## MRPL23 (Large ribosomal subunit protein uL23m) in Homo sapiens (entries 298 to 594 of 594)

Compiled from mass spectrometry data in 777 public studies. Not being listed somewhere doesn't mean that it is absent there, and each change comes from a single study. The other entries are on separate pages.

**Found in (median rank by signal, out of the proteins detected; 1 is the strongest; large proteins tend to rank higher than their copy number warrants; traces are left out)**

- MDA-MB-415 cells — rank 2400 of 4000 (1 study)
- A549-ACE2 cells (Homo sapiens with Severe acute respiratory syndrome coronavirus 2) — rank 2900 of 5700 (3 studies, 2700 to 3300)
- NB4 cells — rank 2700 of 4900 (2 studies, 2100 to 3300)
- tonsil — rank 2700 of 5000 (1 study)
- MAST109 cells — rank 3600 of 8700 (1 study)
- pericytes (Homo sapiens with Severe acute respiratory syndrome coronavirus 2) — rank 3100 of 6500 (1 study)
- dermal fibroblasts — rank 3000 of 5800 (6 studies, 2400 to 3900)
- adipocytes — rank 2400 of 3700 (2 studies, 1800 to 3000)
- Tig120 fibroblasts — rank 2300 of 3500 (1 study)
- KGN cells — rank 2500 of 4100 (3 studies, 2300 to 2800)
- HCT-15 cells — rank 3000 of 5900 (2 studies, 2500 to 3600)
- RERF-LC-KJ cells — rank 2300 of 3300 (1 study)
- hematopoietic stem cells — rank 2300 of 3500 (1 study)
- urothelial tumoroids — rank 2500 of 3800 (1 study)
- Caco-2 cells — rank 2800 of 4900 (2 studies, 2700 to 2800)
- fibroblasts — rank 2700 of 4700 (2 studies, 2500 to 3000)
- THP-1 macrophages — rank 2800 of 4900 (5 studies, 1900 to 3100)
- SIG-M5 cells — rank 3000 of 5800 (1 study)
- astrocytes — rank 2800 of 4800 (2 studies, 1800 to 3800)
- HMy2.C1R cells — rank 3500 of 7700 (1 study)
- urothelial tumor cells — rank 2500 of 3700 (1 study)
- Huh7 xenograft tumor (Homo sapiens with Mus musculus) — rank 2700 of 4400 (1 study)
- Mast97 cells — rank 3800 of 8700 (1 study)
- LGG275 astrocytoma cells — rank 2900 of 5300 (1 study)
- SUM159PT cells — rank 3000 of 5600 (5 studies, 2000 to 4000)
- Huh7 cells (Homo sapiens with MERS coronavirus) — rank 3300 of 6900 (1 study)
- colon — rank 2700 of 4400 (3 studies, 2700 to 3500)
- luminal progenitor cells — rank 3100 of 5800 (1 study)
- glioblastoma cells — rank 3400 of 6800 (4 studies, 1200 to 4300)
- AML blasts — rank 3100 of 5800 (2 studies)
- bone marrow mesenchymal stem cells — rank 3400 of 7100 (1 study)
- ME-1 cells — rank 3100 of 5800 (1 study)
- intestinal epithelial cell monolayers — rank 3000 of 5500 (1 study)
- pluripotent stem cells — rank 3100 of 5600 (1 study)
- right atrial appendage — rank 2600 of 3900 (1 study)
- proximal tubular epithelial cells — rank 3300 of 6400 (1 study)
- synovial fibroblasts — rank 3200 of 6000 (1 study)
- NCI-H292 cells — rank 3200 of 6000 (1 study)
- SKM-1 cells — rank 3200 of 6000 (1 study)
- HT-1080 cells — rank 2900 of 5000 (5 studies, 1600 to 5200)
- KG-1 cells — rank 3200 of 6000 (1 study)
- bronchial epithelial cells — rank 3100 of 5500 (1 study)
- bronchial epithelial cells (Homo sapiens with Severe acute respiratory syndrome coronavirus 2) — rank 3000 of 5400 (1 study)
- right atrium — rank 3000 of 5200 (2 studies, 2700 to 3300)
- macrophages — rank 2600 of 3900 (1 study)
- low-grade serous ovarian carcinoma cell lines — rank 3100 of 5500 (1 study)
- RPTEC/TERT1 cells — rank 2600 of 4000 (1 study)
- N/TERT-1 keratinocytes — rank 3500 of 6900 (1 study)
- cerebral organoids — rank 3300 of 6100 (7 studies, 1500 to 3900)
- monocyte-derived mature dendritic cells (Homo sapiens with Human alphaherpesvirus 1) — rank 2600 of 3900 (1 study)
- kidney tubulointerstitium — rank 3500 of 6800 (1 study)
- MDA-MB-468 cells — rank 2900 of 4800 (4 studies, 1900 to 4900)
- pericytes — rank 3400 of 6500 (1 study)
- DU145 cells — rank 3300 of 6200 (2 studies, 3200 to 3400)
- SK-N-BE(2) cells — rank 3400 of 6600 (2 studies, 2800 to 4000)
- peripheral blood leukemia cells — rank 3200 of 5600 (3 studies, 2500 to 3700)
- brain — rank 3100 of 5500 (2 studies, 3100 to 3200)
- HK-2 cells — rank 2900 of 4600 (2 studies)
- left atrium — rank 3100 of 5300 (1 study)
- osteosarcoma cells — rank 3600 of 7100 (1 study)
- EOL-1 cells — rank 3300 of 5900 (1 study)
- MUTZ-3 cells — rank 2800 of 4200 (1 study)
- lung — rank 4000 of 8800 (3 studies, 3500 to 6700)
- giant cell tumor of bone cells — rank 3600 of 7000 (1 study)
- LPS141 cells — rank 3500 of 6600 (1 study)
- MOLT-4 cells — rank 3200 of 5600 (2 studies, 3100 to 3300)
- mature monocyte-derived dendritic cells — rank 2700 of 3800 (1 study)
- chronic lymphocytic leukemia cells — rank 2800 of 4000 (2 studies, 2600 to 3000)
- OCI-AML5 cells — rank 3300 of 5900 (1 study)
- primary hepatocytes — rank 3200 of 5400 (2 studies, 3100 to 3300)
- WaGa cells (Homo sapiens with Merkel cell polyomavirus) — rank 2800 of 4200 (1 study)
- AMO-1 cells — rank 3200 of 5300 (1 study)
- RC-K8 cells — rank 3800 of 7800 (1 study)
- MM6 cells — rank 3400 of 5900 (1 study)
- bone marrow plasma cells — rank 3100 of 4900 (2 studies, 2200 to 3900)
- RS4;11 cells — rank 3300 of 5800 (1 study)
- JJN-3 cells — rank 4000 of 8400 (1 study)
- 1321N1 cells — rank 4500 of 11000 (1 study)
- bronchial epithelial cells (Homo sapiens with Severe acute respiratory syndrome-related coronavirus) — rank 3200 of 5400 (1 study)
- HFF-1 cells (Homo sapiens with Human betaherpesvirus 5) — rank 3100 of 5100 (1 study)
- peripheral blood mononuclear cells — rank 3400 of 5900 (2 studies, 3200 to 3600)
- thoracic aorta — rank 3600 of 6800 (1 study)
- H9 embryonic stem cells — rank 3000 of 4600 (1 study)
- endothelial cells — rank 2900 of 4300 (1 study)
- HK-2 cells (Homo sapiens with Severe acute respiratory syndrome coronavirus 2) — rank 2900 of 4300 (1 study)
- OVCAR-8 cells — rank 3600 of 6300 (2 studies, 3100 to 4000)
- KMS-34 cells — rank 3100 of 4700 (1 study)
- OCI-AML3 cells — rank 2900 of 4300 (3 studies, 2400 to 3400)
- kidney tubules — rank 3100 of 5000 (1 study)
- intermediate monocytes — rank 2900 of 4100 (1 study)
- brain organoids (Homo sapiens with Oropouche virus) — rank 3200 of 5200 (1 study)
- induced neurons — rank 3900 of 7600 (3 studies, 1500 to 6400)
- Ewing sarcoma xenograft tumors (Homo sapiens with Mus musculus) — rank 3400 of 5600 (1 study)
- AsPC-1 cells — rank 3300 of 5300 (2 studies, 2200 to 4400)
- astrocytes (Homo sapiens with Human immunodeficiency virus 1 with Severe acute respiratory syndrome coronavirus 2) — rank 3400 of 5600 (1 study)
- COR-L24 cells — rank 4200 of 8500 (1 study)
- granulosa cells — rank 3100 of 4600 (2 studies, 2200 to 4000)
- bronchoalveolar lavage fluid — rank 3100 of 4600 (1 study)
- SK-N-BE(2) cells (Homo sapiens with Human alphaherpesvirus 3) — rank 3400 of 5600 (1 study)
- U-937 cells — rank 3300 of 5100 (2 studies, 2600 to 3900)
- N/TERT keratinocytes — rank 3200 of 4700 (1 study)
- monocyte-derived macrophages — rank 3500 of 5800 (3 studies, 1500 to 3700)
- pancreatic neuroendocrine neoplasm — rank 3900 of 7000 (1 study)
- exocrine pancreas parenchyma — rank 3600 of 5900 (1 study)
- iPSC-derived dopaminergic neurons — rank 4400 of 8800 (1 study)
- naive T cells — rank 3400 of 5400 (1 study)
- Hep3B2.1-7 cells — rank 3800 of 6600 (1 study)
- skull — rank 3400 of 5100 (1 study)
- CD34+ hematopoietic stem/progenitor cells — rank 3900 of 7000 (1 study)
- TEX cells — rank 3900 of 6800 (1 study)
- tumor pericytes — rank 3500 of 5600 (1 study)
- Mono-Mac-6 cells — rank 3700 of 6000 (1 study)
- ML-2 cells — rank 3600 of 5800 (1 study)
- OCI-AML2 cells — rank 3700 of 6100 (1 study)
- anterior lens capsule — rank 3500 of 5500 (1 study)
- KG-1a cells — rank 3700 of 6000 (1 study)
- memory T cells — rank 3600 of 5500 (1 study)
- MDA-MB-231-LM2 cells — rank 3600 of 5600 (1 study)
- Ewing sarcoma cells — rank 4100 of 7300 (1 study)
- RCC4 cells — rank 3800 of 6300 (1 study)
- JeKo-1 cells — rank 3600 of 5500 (1 study)
- midbrain organoids — rank 3800 of 6300 (1 study)
- cholangiocytes — rank 4200 of 7500 (1 study)
- A549 cells (Homo sapiens with Human adenovirus C serotype 5) — rank 3600 of 5600 (1 study)
- osteoblasts — rank 4100 of 7100 (1 study)
- astrocytes (Homo sapiens with Severe acute respiratory syndrome coronavirus 2) — rank 3700 of 5600 (1 study)
- SW620 cells — rank 4100 of 6800 (3 studies, 2400 to 4500)
- A549-hACE2 cells (Homo sapiens with Severe acute respiratory syndrome coronavirus 2) — rank 4100 of 6700 (1 study)
- EBC-1 cells — rank 4200 of 7100 (1 study)
- SET-2 cells — rank 3900 of 5900 (1 study)
- A549-hACE2 cells — rank 4100 of 6700 (1 study)
- KM12C cells — rank 4200 of 6800 (1 study)
- UT-7 cells — rank 3900 of 5900 (1 study)
- Hs 578T cells — rank 3800 of 5500 (1 study)
- D283 Med cells — rank 5000 of 9600 (1 study)
- HFFF-TERT fibroblasts (Homo sapiens with Human betaherpesvirus 5) — rank 4300 of 7000 (2 studies, 3900 to 4700)
- placenta barrier model — rank 4300 of 7000 (1 study)
- Panc 10.05 cells — rank 3800 of 5500 (1 study)
- DKFZ-BT66 cells — rank 3900 of 5700 (1 study)
- breast — rank 4200 of 6600 (2 studies, 4000 to 4500)
- BT-549 cells — rank 4500 of 7000 (3 studies, 2200 to 5100)
- retinal pigment epithelium — rank 4500 of 7100 (1 study)
- foreskin fibroblasts — rank 5100 of 9000 (1 study)
- SKOV3-IP1 cells — rank 4300 of 6300 (1 study)
- SEM cells — rank 4900 of 8100 (1 study)
- OECM-1 cells — rank 4400 of 6700 (1 study)
- renal proximal tubular epithelial cells (Homo sapiens with BK polyomavirus) — rank 4400 of 6400 (1 study)
- renal proximal tubular epithelial cells — rank 4400 of 6400 (1 study)
- fibroblasts (Homo sapiens with Human betaherpesvirus 5) — rank 4500 of 6900 (1 study)
- OCI-Ly1 cells — rank 4900 of 7900 (1 study)
- SNU-423 cells — rank 4500 of 6600 (1 study)
- melanoma — rank 4800 of 7300 (3 studies, 1900 to 5000)
- articular chondrocytes — rank 4800 of 7200 (1 study)
- lentoid bodies — rank 5300 of 8700 (1 study)
- T-ALL cells — rank 4900 of 7500 (1 study)
- white matter — rank 4700 of 6900 (1 study)
- kidney tubular epithelial cells — rank 5600 of 9200 (1 study)
- iPSC-derived neural cells — rank 5300 of 8300 (1 study)
- pancreatic tumor — rank 5200 of 7600 (1 study)
- MEL202 R625G-DEG cells — rank 5300 of 7900 (1 study)
- head and neck squamous cell carcinoma tumor — rank 5700 of 9200 (1 study)
- SNU-C5 cells — rank 5300 of 8000 (1 study)
- SNU-C5 cells (Homo sapiens with Escherichia coli) — rank 5700 of 9100 (1 study)
- embryoid bodies — rank 6100 of 9500 (1 study)

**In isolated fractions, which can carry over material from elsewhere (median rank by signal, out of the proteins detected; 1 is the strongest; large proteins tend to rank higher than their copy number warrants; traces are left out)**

- HEK293T cells, mitoribosomes — rank 100 of 580 (1 study)
- mammary epithelial cells, ribosomes — rank 150 of 880 (1 study)
- HEK293T cells, mitochondria — rank 280 of 2800 (3 studies, 250 to 360)
- U2OS cells, mitochondria-enriched membranes — rank 460 of 3900 (1 study)
- induced pluripotent stem cells, mitochondria-enriched membranes — rank 460 of 3300 (1 study)
- HCT116 cells, mitochondria — rank 460 of 2700 (1 study)
- HEK293 cells, mitochondria — rank 460 of 2700 (5 studies, 110 to 700)
- K562 cells, mitochondria soluble fraction — rank 420 of 2200 (1 study)
- U2OS cells, mitochondrial membranes — rank 570 of 3600 (1 study)
- IMR-90 cells, soluble fraction — rank 810 of 7100 (1 study)
- K562 cells, mitochondria — rank 570 of 3100 (1 study)
- SH-SY5Y cells, mitochondria — rank 580 of 3000 (1 study)
- fibroblasts, mitochondria-enriched membranes — rank 640 of 3100 (1 study)
- HEK293 cells, polysome fractions 9-10 — rank 690 of 2900 (1 study)
- K562 cells, mitochondria insoluble fraction — rank 730 of 2700 (1 study)
- HCT116 cells, nucleus — rank 1000 of 4700 (1 study)
- HEK293F cells, microsomes — rank 900 of 3500 (1 study)
- SK-N-AS cells, plasma membrane — rank 1100 of 4400 (1 study)
- IMR-90 cells, insoluble fraction — rank 1400 of 7300 (1 study)
- engineered vascular tissue, ECM-enriched extract (guanidine) — rank 2200 of 7800 (1 study)

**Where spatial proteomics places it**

- mitochondrion — U2OS cells, Flp-In 293 cells, MRC-5 cells, fibroblasts, liver, HEK293 cells, SGBS adipocytes, A549 cells

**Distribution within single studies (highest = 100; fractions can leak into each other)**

- SK-BR-3 cells 100, LCC2 cells 78, HCC1569 cells 71, HCC1954 cells 67, down to HCC70 cells 54
- EBV B lymphoblastoid cells cell surface 100, RS4;11 cells cell surface 70, BEL-1 cells cell surface 62, BV-173 cells cell surface 45, down to TOM-1 cells cell surface 31
- HL-60 cells 100, PLB-985 cells 60, SD-1 cells 50, SIG-M5 cells 43, down to Kasumi-1 cells 14
- KYSE-270 cells 100, TT cells 96, SU.86.86 cells 70, COR-L24 cells 42
- CAL-33 cells 100, SK-N-AS cells 77, HEK293T cells 67, Jurkat cells 40
- HepG2 cells 100, HuH-6 cells 79, HuH-1 cells 71, PH5CH hepatocytes 70, down to HLF cells 46
- K562 cells 100, BLM cells 92, NCI-H1975 cells 91, SK-MEL-2 cells 83, down to LPS141 cells 41
- HepG2 cells 100, PH5CM-LTb1 cells 84, PH5CH-LTm cells 79, Huh-6 cells 78, down to HLF cells 46
- OVSAHO cells 100, JHOC-5 cells 64, KURAMOCHI cells 58, A2780 cells 57, down to CaOV3 cells 40
- fractions of MDA-MB-231 cells: motile vesicles 100, blebbisomes 62, large extracellular vesicles 21, small extracellular vesicles 1

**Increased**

- 22Rv1 prostate cancer cells vs benign RWPE-1 cells, both in MEM — human 22Rv1 prostate cancer cells vs human RWPE-1 benign prostate epithelial cells — 1.6x (n=3)
- HIV-1 and SARS-CoV-2 co-infection vs mock — primary human brain astrocytes cultured from healthy cortical tissue — 1.3x (n=3)
- EBV infection (4 days) vs uninfected — primary B cells isolated from human peripheral blood and cultured — 1.6x (n=3)
- EBV infection (7 days) vs uninfected — primary B cells isolated from human peripheral blood and cultured — 1.4x (n=3)
- adipogenic differentiation (14 days) vs undifferentiated — human bone marrow-derived mesenchymal stromal cells expanded in culture — 2.2x (n=5)
- 96 h after BCR stimulation vs before stimulation — primary chronic lymphocytic leukemia B cells from peripheral blood of patients, cultured ex vivo — 1.7x (n=6)
- cortical organoids (BrainPhys medium) vs undifferentiated iPSCs — 10-week cortical organoids differentiated from human induced pluripotent stem cells vs human induced pluripotent stem cells (UCLiOO017-A-1 line) — 2.1x (n=3)
- 60 days of differentiation vs undifferentiated stem cells — human neocortex-derived neuroepithelial stem cell cultures — 1.9x (n=3)
- 90 days of differentiation vs undifferentiated stem cells — human neocortex-derived neuroepithelial stem cell cultures — 1.9x (n=3)
- 120 days of differentiation vs undifferentiated stem cells — human neocortex-derived neuroepithelial stem cell cultures — 2x (n=2)
- rosiglitazone vs solvent control — adipocytes differentiated in culture from stromal vascular fraction cells of human subcutaneous adipose tissue — 2.6x (n=7)
- replicative senescent vs proliferative — NP-40-insoluble fraction of human IMR90 lung fibroblasts — 1.5x (n=4)
- day 4 vs day 0 of neuronal differentiation — H9 human embryonic stem cells differentiating into induced neurons by NGN2 induction — 1.5x (n=2)
- day 6 vs day 0 of neuronal differentiation — H9 human embryonic stem cells differentiating into induced neurons by NGN2 induction — 1.5x (n=2)
- FAM134A/B/C, TEX264 and CCPG1 quintuple knockout vs wild type — day-12 induced neurons derived from human H9 embryonic stem cells — 1.5x (n=3)
- CCPG1 loss added to FAM134A/B/C and TEX264 quadruple knockout (quintuple vs quadruple knockout) — day-12 induced neurons derived from human H9 embryonic stem cells — 1.4x (n=3)
- day 5 vs day 0 of doxycycline-induced NGN3 differentiation — human NGN3-inducible iPSC-derived neurons (NGN3m line) differentiated in culture — 1.7x (n=3)
- day 5 vs day 3 of doxycycline-induced NGN3 differentiation — human NGN3-inducible iPSC-derived neurons (NGN3m line) differentiated in culture — 1.7x (n=3)
- day 7 of differentiation vs day 0 iPSCs — human Ff-I01 iPSCs differentiated into hepatocyte-like cells in 2D culture — 1.5x (n=3)
- day 11 of differentiation vs day 0 iPSCs — human Ff-I01 iPSCs differentiated into hepatocyte-like cells in 2D culture — 1.4x (n=3)
- day 13 of differentiation vs day 0 iPSCs — human Ff-I01 iPSCs differentiated into hepatocyte-like cells in 2D culture — 1.8x (n=3)
- day 17 of differentiation vs day 0 iPSCs — human Ff-I01 iPSCs differentiated into hepatocyte-like cells in 2D culture — 3.1x (n=2)
- day 21 of differentiation vs day 0 iPSCs — human Ff-I01 iPSCs differentiated into hepatocyte-like cells in 2D culture — 1.7x (n=3)
- apalutamide-resistant vs parental — human LNCaP prostate cancer cells grown as 3D organoids in matrix — quantified only in Apalutamide-resistant 3D (n=4)
- LNCaP prostate cancer cells vs benign RWPE-1 cells, both in MEM — human LNCaP prostate cancer cells vs human RWPE-1 benign prostate epithelial cells — 1.7x (n=3)
- lung tumor vs normal tumor-adjacent tissue — lung tissue of non-small cell lung cancer patients — 1.5x (n=25)
- E14 (1 µM, 18 h) vs DMSO — human MM.1S multiple myeloma cells — 1.9x (n=4)
- long-term endurance training vs untrained, in men — vastus lateralis skeletal muscle of adult men — 1.5x (n=9)
- MVA infection (12 h) vs mock-infected (12 h) — PMA-differentiated human THP-1 macrophages — 1.3x (n=2)
- MVA infection with cytosine arabinoside (12 h) vs mock-infected (12 h) — PMA-differentiated human THP-1 macrophages — 1.4x (n=2)

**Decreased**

- ITM2B knockdown vs control — migrasomes purified from human 786-O renal carcinoma cells — 2x (n=3)
- NS1 G184R vs NS1 G184 virus (dsRNA-binding mutant, F103/M106 background) — human A549 cells — 1.5x (n=6)
- TGS1 knockdown vs control shRNA — human acute myeloid leukaemia cells — 1.6x (n=3)
- LPS (24 h) vs untreated — differentiated polarized monolayers of human ARPE-19 cells — 2.9x (n=3)
- BT-549 triple-negative breast cancer cells vs non-tumorigenic MCF-10A cells — human BT-549 breast cancer cells vs human MCF-10A breast epithelial cells — 1.9x (n=9)
- IMT1 (24 h) vs untreated — cultured human cancer cells — 3x (n=5)
- IMT1 (48 h) vs untreated — cultured human cancer cells — 2.4x (n=5)
- IMT1 (96 h) vs untreated — cultured human cancer cells — 3x (n=5)
- hESC-macrophage engraftment vs no macrophages, day 3 — engineered cardiac microtissues from human embryonic stem cell-derived cardiomyocytes and fibroblasts — 1.8x (n=7)
- day 25 vs day 0 of differentiation — human cerebral organoids derived from stem cells — 1.5x (n=4)
- day 43 vs day 0 of differentiation — human cerebral organoids derived from stem cells — 1.5x (n=4)
- day 70 vs day 0 of differentiation — human cerebral organoids derived from stem cells — 1.8x (n=4)
- day 120 vs day 0 of differentiation — human cerebral organoids derived from stem cells — 1.7x (n=4)
- 14 days of differentiation (PBS) vs undifferentiated — human neural stem cells differentiated in culture for 14 days vs human neural stem cells in culture — 1.7x (n=3)
- GC7 vs untreated — human DU145 prostate cancer cells — quantified only in DU145 control (n=3)
- ATP5MG-tFT expression vs no fusion protein — human HEK293 Flp-In T-REx cells — 1.7x (n=4)
- ATP5MG-tFT vs ILE-Deg-tFT expression — human HEK293 Flp-In T-REx cells — 1.7x (n=4)
- Orf9b expression vs mock, in TOM70 knockdown cells — human HEK293 cells grown on glucose medium — quantified only in TOM70 KD mock (n=4)
- GTPBP8 knockout vs wild type — mitochondria isolated from human HEK293 cells — 1.6x (n=3)
- MFN2 knockout vs wild type — human HEK293 cells — 1.8x (n=5)
- COX6B1 knockout vs wild type — human HEK293 cells — 2.2x (n=3)
- ATP5F1B knockout vs wild type — human HEK293 cells — 2.3x (n=3)
- doxycycline-induced SPG7 E409Q vs uninduced (DMSO) — human HEK cells with inducible His-tagged SPG7 — 2.1x (n=5)
- chronic heat stress 39 °C for 1 day vs 37 °C, Hsp90α knockout — human HEK293T cells — 1.5x (n=3)
- chronic heat stress 39 °C for 4 days vs 37 °C, Hsp90α knockout — human HEK293T cells — 2x (n=3)
- chronic heat stress 39 °C for 4 days vs 37 °C, Hsp90β knockout — human HEK293T cells — 1.6x (n=3)
- 25 µM mitragynine (24 h) vs DMSO vehicle — human HT-29 colorectal adenocarcinoma cells — 1.7x (n=5)
- 50 µM mitragynine (24 h) vs DMSO vehicle — human HT-29 colorectal adenocarcinoma cells — 1.8x (n=5)
- day 7 vs day 0 of differentiation — human imBMEP-A immortalized bone marrow erythroid progenitor cells — 2.1x (n=8)
- hydrogen peroxide (2 h, lysed 24 h later) vs untreated — proliferative early-passage human IMR90 lung fibroblasts — 2x (n=3)
- day 10 vs day 0 of neuronal differentiation — H9 human embryonic stem cells differentiating into induced neurons by NGN2 induction — 1.8x (n=2)
- GC7 vs untreated — human LNCaP prostate cancer cells — 4.1x (n=3)
- CL1-5 cell line vs CL1-0 cell line — membrane proteins from human lung adenocarcinoma cell lines — 2.5x (n=3)
- long-term estrogen-deprived (LTED) vs parental, both serum-starved and unstimulated — human MCF7 breast cancer cells — 1.6x (n=3)
- TR-57 (150 nM, 48 h) vs DMSO vehicle — human MDA-MB-231 triple-negative breast cancer cells — 4x (n=11)
- MDA-MB-231 triple-negative breast cancer cells vs non-tumorigenic MCF-10A cells — human MDA-MB-231 breast cancer cells vs human MCF-10A breast epithelial cells — 2.3x (n=9)
- STAU1 knockdown vs control — human RD embryonal rhabdomyosarcoma cells — 1.8x (n=3)
- 10 µM TBBPA vs DMSO (8 days) — in vitro differentiated human SGBS adipocytes — 2.8x (n=4)
- 500 nM decitabine vs untreated — human SKOV3-IP1 ovarian cancer cells — 2.7x (n=3)
- MZ1-resistant vs parental — human SUM159 breast cancer cells — 1.6x (n=4)
- early-onset Alzheimer's disease vs age-matched cognitively unimpaired younger controls — post-mortem middle temporal lobe grey matter from human donors — 1.5x (n=11)
- DON plus prostratin vs untreated — human U1 promonocytic cells latently infected with HIV-1 — 1.3x (n=3)
- temozolomide for 6 days vs untreated — human U251 glioblastoma cells under continuous temozolomide treatment — 1.9x (n=5)
- temozolomide for 10 days vs untreated — human U251 glioblastoma cells under continuous temozolomide treatment — 1.7x (n=5)

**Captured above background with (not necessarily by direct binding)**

- GFP-ELOF1 pull-down vs GFP alone, untreated — GFP pull-downs from chromatin-enriched fractions of human cells — quantified only in ELOF1 (n=4)
- GFP-ELOF1 pull-down vs GFP alone, after UV — GFP pull-downs from chromatin-enriched fractions of human cells — quantified only in ELOF1 UV (n=4)
- mutant GFP-ELOF1 pull-down vs GFP alone, after UV — GFP pull-downs from chromatin-enriched fractions of human cells — quantified only in ELOF1 mutant UV (n=4)
- FLAG-DICER pull-down vs empty vector pull-down, both with control siRNA — anti-FLAG pull-downs from human cultured cells — quantified only in DICER siCTRL (n=3)
- CBX2 pull-down vs parental control — nuclear extract pull-downs from human diffuse midline glioma cells — 2.2x (n=3)
- ADAR1 p110 wild-type bait vs GFP control bait, no interferon — tagged-bait pull-downs from human Flp-In T-REx 293 cells — quantified only in p110 WT untreated (n=3)
- hnRNP U immunoprecipitation vs control IgG — immunoprecipitates from cytoplasmic extracts of human HCT116 cells — quantified only in hnRNP U IP (n=4)
- UV crosslinked vs non-crosslinked — poly(A) RNA-bound proteins from mitochondria isolated from 4-thiouridine-labelled human HEK293e cells — quantified only in crosslinked (n=3)
- MTS-APEX2 labelling pull-down vs negative control — streptavidin pull-downs of biotin-labelled proteins from human HEK293 cells expressing mitochondrial matrix-targeted APEX2 — quantified only in MTS-APEX2 (n=3)
- anti-SSBP1 antibody vs control IgG — antibody-guided proximity-labeling pull-downs from human HEK293T cells — 7.6x (n=3)
- anti-TOMM20 antibody vs control IgG — antibody-guided proximity-labeling pull-downs from human HEK293T cells — 7.4x (n=3)
- GTPBP5::FLAG pull-down vs control HEK293T FLAG pull-down — anti-FLAG pull-downs from mitochondria of human HEK293T Flp-In T-REx cells — 16x (n=2)
- H1.2 pull-down vs empty beads — Strep-Tactin pull-downs from human HEK293T cell lysate — 63x (n=3)
- lysosomal APEX2 (LAMP1) vs cytosolic APEX2 (NES) — streptavidin pull-downs of APEX2-biotinylated proteins from human HEK293T cells — 3.1x (n=3)
- TurboID::SQSTM1 pull-down vs TurboID alone — streptavidin pull-downs of biotinylated proteins from human HEK-293T cells transduced with lentiviral constructs — 2.7x (n=4)
- Flag-YTHDC1 pull-down vs empty vector pull-down — anti-FLAG pull-downs from human HEK293T cells — 7.3x (n=3)
- HA-tagged IGF2BP2 pull-down vs empty-vector control pull-down, mock-infected — anti-HA pull-downs from human Huh7.5 hepatoma cells — quantified only in IGF2BP2 mock (n=5)
- HA-tagged IGF2BP2 pull-down vs empty-vector control pull-down, Zika virus-infected — anti-HA pull-downs from human Huh7.5 hepatoma cells — quantified only in IGF2BP2 ZIKV (n=5)
- ERα pull-down vs IgG, both DMSO-treated — RIME pull-downs from human MCF-7 cells — quantified only in ER DMSO (n=4)
- FLAG-MRG15 wild type pull-down vs empty vector, 1 h after UV — anti-FLAG pull-downs from human U2OS cells overexpressing N-terminally FLAG-tagged constructs — 6.9x (n=2)

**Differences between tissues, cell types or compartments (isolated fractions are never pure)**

- membrane/organelle fraction vs cytosol, resting cells — Homo sapiens CD4+ T cells — 4.6x higher (n=3)
- cultured fibroblasts vs cultured keratinocytes — Homo sapiens — 3.2x lower (n=5)
- nuclear vs cytoplasmic fraction, mock-infected — Homo sapiens foreskin fibroblasts — 2.4x lower (n=3)
- immortalized HCMEC/D3 cells vs primary HBMVEC — Homo sapiens — 1.5x higher (n=3)
- neurites vs somata, wild-type ZNF804A — Homo sapiens iPSC-derived cortical neurons — 2.3x lower (n=5)
- KURAMOCHI vs OVSAHO cells — Homo sapiens — 1.7x lower (n=6)
- MoVes vs small EVs — extracellular vesicles from human MDA-MB-231 breast cancer cells — 93x higher (n=3)
- islets vs exocrine tissue, non-pregnant — Homo sapiens — 1.6x higher (n=6)